## RH37 – DEAD-box ATP-dependent RNA helicase 37, Arabidopsis thaliana

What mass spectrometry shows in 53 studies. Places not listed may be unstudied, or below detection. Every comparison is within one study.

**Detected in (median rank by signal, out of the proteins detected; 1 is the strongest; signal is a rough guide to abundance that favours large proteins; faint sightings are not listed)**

- embryo: no. 380 of 1900 (1 study)
- cultured cells: no. 730 of 4700 (2 studies, 610 to 840)
- mature pollen: no. 980 of 3700 (1 study)
- seed: no. 1500 of 7800 (1 study)
- leaf epidermis (Arabidopsis thaliana with Fusarium graminearum): no. 1000 of 3600 (1 study)
- cell suspension culture: no. 1300 of 4800 (1 study)
- seedling: no. 1200 of 3800 (16 studies, middle half 810 to 1400)
- seedling (Arabidopsis thaliana with Actinacidiphila bryophytorum): no. 970 of 2400 (1 study)
- seedling (Arabidopsis thaliana with Actinacidiphila cocklensis): no. 1000 of 2400 (1 study)
- root: no. 1600 of 5700 (6 studies, 270 to 3200)
- rosette: no. 1900 of 4600 (2 studies, 1800 to 2000)
- shoot: no. 1900 of 4400 (5 studies, 410 to 3700)
- whole plant: no. 2000 of 4600 (5 studies, 1100 to 3700)
- leaf: no. 1800 of 3100 (5 studies, 900 to 2200)
- dry seed: no. 1700 of 2800 (1 study)

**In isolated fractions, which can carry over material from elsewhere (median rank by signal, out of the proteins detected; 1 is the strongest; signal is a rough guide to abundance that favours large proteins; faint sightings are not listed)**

- leaf, cell wall: no. 170 of 2300 (1 study)
- inflorescence, nuclei-enriched extract: no. 400 of 3200 (1 study)
- chloroplasts: no. 530 of 3700 (1 study)
- leaf nuclei, nuclear extract: no. 390 of 1600 (1 study)
- cell suspension culture, soluble fraction: no. 1600 of 6000 (1 study)

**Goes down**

- 72 h vs 48 h after imbibition — seeds of Arabidopsis thaliana Col-0 — 4.5x (n=3)
- imbibed (48 h) vs after-ripened seeds, monosomal fraction — seeds of Arabidopsis thaliana accession Cvi-0 — 5.2x (n=3)
- nitrogen starvation vs control with nitrogen — Arabidopsis thaliana Col-0 plants — 6.4x (n=4)
- nitrogen starvation vs control with nitrogen, in atg5 knockout — Arabidopsis thaliana plants — 5.2x (n=4)
- nitrogen starvation vs control with nitrogen, in atg7 knockout — Arabidopsis thaliana plants — 3.9x (n=4)
- nitrogen starvation vs control with nitrogen, in atg8 nine-gene mutant — Arabidopsis thaliana plants — 3.3x (n=4)

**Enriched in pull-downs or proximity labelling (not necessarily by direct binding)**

- NRPD1-3xFLAG pull-down vs nrpd1-3 mutant without tag — anti-FLAG pull-downs from flowers of Arabidopsis thaliana — 4.2x (n=3)
- K48-linked tetraubiquitin pull-down vs monoubiquitin — pull-downs from leaves of four-week-old Arabidopsis thaliana plants 24 h after inoculation with Pseudomonas syringae pv. maculicola ES4326 — 2.1x (n=3)
- GFP-AGO1 pull-down vs Col-0 (no GFP) control pull-down, both after 1 h at 37°C — anti-GFP pull-downs from Arabidopsis thaliana seedlings — 5x (n=4)
- TurboID-ROP6 pull-down vs TurboID-YFP alone, both IAA-treated — streptavidin pull-downs from 7-day-old Arabidopsis thaliana seedlings expressing TurboID-Venus-ROP6 vs streptavidin pull-downs from 7-day-old Arabidopsis thaliana seedlings expressing TurboID-YFP — 2.7x (n=3)
- pri-miR159a stem-loop RNA pull-down vs empty beads — streptavidin bead pull-downs of nucleoplasmic extracts from aerial parts of 14-day-old Arabidopsis thaliana Col-0 plants — 5.6x (n=4)